== EIF2B-epsilon protein (eIF2B-epsilon) in Drosophila melanogaster [Q9W541] ==

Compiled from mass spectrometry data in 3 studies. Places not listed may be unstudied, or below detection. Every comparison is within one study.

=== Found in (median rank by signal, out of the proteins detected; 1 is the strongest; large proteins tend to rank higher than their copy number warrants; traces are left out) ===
S2R+ cells  rank 960 of 4200 (1 study)
whole body  rank 1800 of 3100 (1 study)

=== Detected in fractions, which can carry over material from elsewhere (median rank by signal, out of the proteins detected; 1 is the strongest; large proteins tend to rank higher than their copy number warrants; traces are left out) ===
L2-4 cells, final pellet  rank 900 of 3300 (1 study)